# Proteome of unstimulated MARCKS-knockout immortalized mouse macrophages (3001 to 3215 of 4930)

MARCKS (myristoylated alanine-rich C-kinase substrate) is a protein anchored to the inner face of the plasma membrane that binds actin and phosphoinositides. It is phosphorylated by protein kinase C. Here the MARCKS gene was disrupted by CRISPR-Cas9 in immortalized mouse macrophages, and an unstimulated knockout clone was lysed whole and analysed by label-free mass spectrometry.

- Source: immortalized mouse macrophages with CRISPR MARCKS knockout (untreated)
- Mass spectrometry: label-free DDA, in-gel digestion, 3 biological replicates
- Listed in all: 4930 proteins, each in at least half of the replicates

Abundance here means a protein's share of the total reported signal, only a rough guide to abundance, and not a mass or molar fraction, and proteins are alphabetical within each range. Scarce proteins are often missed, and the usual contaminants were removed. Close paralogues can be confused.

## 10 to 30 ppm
Abca9 [Q8K449]; Abcd1 [P48410]; Abhd16a [Q9Z1Q2]; Abi3 [Q8BYZ1]; Abl2 [Q4JIM5]; Acap2 [Q6ZQK5]; Acod1 [P54987]; Ak4 [Q9WUR9]; Aldh1b1 [Q9CZS1]; Aldh1l2 [Q8K009]; Ap1s1 [P61967]; Arf5 [P84084]; Arhgap30 [Q640N3]; Armc8 [Q9DBR3]; Ash2l [Q91X20]; Atg16l1 [Q8C0J2]; Atl2 [Q6PA06]; Atp2a3 [Q64518]; Atr [Q9JKK8]; Bckdk [O55028]; Blnk [Q9QUN3]; Brd4 [Q9ESU6]; Card19 [Q9D1I2]; Cc2d1a [Q8K1A6]; Ccndbp1 [Q3TVC7]; Ccnt1 [Q9QWV9]; Ccs [Q9WU84]; Cd86 [P42082].
Cdk7 [Q03147]; Cept1 [Q8BGS7]; Champ1 [Q8K327]; Chmp1a [Q921W0]; Chmp2b [Q8BJF9]; Cnot8 [Q9D8X5]; Cog5 [Q8C0L8]; Cog7 [Q3UM29]; Coq4 [Q8BGB8]; Coq7 [P97478]; Coq9 [Q8K1Z0]; Cox6a1 [P43024]; Cpox [P36552]; Crtap [Q9CYD3]; Cux1 [P53564]; Cwc27 [Q3TKY6]; Cyria [Q8BHZ0]; Dglucy [Q8BH86]; Dnaaf10 [Q8BGF3]; Dnajc21 [E9Q8D0]; Dph2 [Q9CR25]; Dph6 [Q9CQ28]; DSCC1 [Q14AI0]; Dtd1 [Q9DD18]; Dync1li2 [Q6PDL0]; Ech1 [O35459]; Edc3 [Q8K2D3]; Efemp1 [Q8BPB5].
Eif1ad [Q3THJ3]; Engase [Q8BX80]; Exoc4 [O35382]; Exoc5 [Q3TPX4]; Exoc8 [Q6PGF7]; Exosc6 [Q8BTW3]; Fancg [Q9EQR6]; Fastkd2 [Q922E6]; Fdxr [Q61578]; Fhod1 [Q6P9Q4]; Fnbp1l [Q8K012]; Galnt2 [Q6PB93]; Gcdh [Q60759]; Gmppa [Q922H4]; Golt1b [Q9CR60]; Gpr84 [Q8CIM5]; Hbs1l [Q69ZS7]; Heatr6 [Q6P1G0]; Herpud1 [Q9JJK5]; Igsf6 [P0C6B7]; Impact [O55091]; Itgb3 [O54890]; Ivns1abp [Q920Q8]; Kif20b [Q80WE4]; Kifc1 [Q9QWT9]; Knop1 [Q9Z2Q2]; Lamtor5 [Q9D1L9]; Ldlr [P35951].
Lman2l [P59481]; Lpcat2 [Q8BYI6]; Lpcat4 [Q6NVG1]; Lrrc41 [Q8K1C9]; Ltv1 [Q6NSQ7]; Map2k4 [P47809]; Mcm3ap [Q9WUU9]; Mettl1 [Q9Z120]; Mia2 [Q91ZV0]; Mien1 [Q9CQ86]; Mob2 [Q8VI63]; Mrpl22 [Q8BU88]; Mrpl23 [O35972]; Mrpl47 [Q8K2Y7]; Mrps17 [Q9CQE3]; Mtnd5 [P03921]; Mtor [Q9JLN9]; Naa20 [P61600]; Naxe [Q8K4Z3]; Ndufb7 [Q9CR61]; Nek6 [Q9ES70]; Nek9 [Q8K1R7]; Nelfb [Q8C4Y3]; Nes [Q6P5H2]; Nme4 [Q9WV84]; Nrp1 [P97333]; Nsd2 [Q8BVE8]; Nsmce3 [Q9CPR8].
Nt5c3a [Q9D020]; Nucb2 [P81117]; Nudt2 [P56380]; Nutf2 [P61971]; Oga [Q9EQQ9]; Orc3 [Q9JK30]; Otud4 [B2RRE7]; Oxa1l [Q8BGA9]; Oxnad1 [Q8VE38]; Paf1 [Q8K2T8]; Paox [Q8C0L6]; Pdcd2 [P46718]; Pdia5 [Q921X9]; Pex10 [B1AUE5]; Pik3r4 [Q8VD65]; Pithd1 [Q8BWR2]; Plin2 [P43883]; Polr1g [Q76KJ5]; Polr2l [P62876]; Ppp1r12a [Q9DBR7]; Ppp4r1 [Q8K2V1]; Prkab1 [Q9R078]; Psmd10 [Q9Z2X2]; Psme3ip1 [Q91WE2]; Ptcd2 [Q8R3K3]; Ptpre [P49446]; Ptprj [Q64455]; Pts [Q9R1Z7].
Pum2 [Q80U58]; Pus10 [Q9D3U0]; Qtrt1 [Q9JMA2]; Rab11fip5 [Q8R361]; Rab5b [P61021]; Ranbp9 [P69566]; Rbl1 [Q64701]; Retreg1 [Q8VE91]; Rgs10 [Q9CQE5]; Ric8a [Q3TIR3]; Rif1 [Q6PR54]; Rigi [Q6Q899]; Riok1 [Q922Q2]; Rlim [Q9WTV7]; RO60 [O08848]; Rpap1 [Q80TE0]; Rpp38 [Q80UU2]; Rpp40 [Q8R1F9]; Rrp15 [Q9CYX7]; Rrp8 [Q9DB85]; Rwdd4 [Q9CPR1]; Rxrb [P28704]; S100a11 [P50543]; Scd3 [Q99PL7]; Siglec12 [Q91Y57]; Sigmar1 [O55242]; Sipa1 [P46062]; Slc25a20 [Q9Z2Z6].
Slc2a1 [P17809]; Slc35b2 [Q91ZN5]; Slc39a7 [Q31125]; Snx7 [Q9CY18]; Srsf4 [Q8VE97]; Srxn1 [Q9D975]; St3gal1 [P54751]; St3gal5 [O88829]; Stk17b [Q8BG48]; Strada [Q3UUJ4]; Sypl1 [O09117]; Taok3 [Q8BYC6]; Tax1bp1 [Q3UKC1]; Tbc1d13 [Q8R3D1]; Tbl1xr1 [Q8BHJ5]; Tbxas1 [P36423]; Tfam [P40630]; Thoc7 [Q7TMY4]; Timm17b [Q9Z0V7]; Timm21 [Q8CCM6]; Timm8a1 [Q9WVA2]; Tma16 [Q9CR02]; Tmem87a [Q8BXN9]; Tnip1 [Q9WUU8]; Tomm20 [Q9DCC8]; Tradd [Q3U0V2]; Traf1 [P39428]; Trmt10c [Q3UFY8].
Trrap [Q80YV3]; Tsen34 [Q8BMZ5]; Tspo [P50637]; Tubb3 [Q9ERD7]; Tubgcp2 [Q921G8]; Uap1 [Q91YN5]; Uba5 [Q8VE47]; Ube2o [Q6ZPJ3]; Ubqln2 [Q9QZM0]; Ubxn4 [Q8VCH8]; Ubxn7 [Q6P5G6]; Upf2 [A2AT37]; Utp11 [Q9CZJ1]; Vps26b [Q8C0E2]; Vps37b [Q8R0J7]; Wdr55 [Q9CX97]; Zc3h18 [Q0P678]; Znrd2 [P56873]; Zyx [Q62523].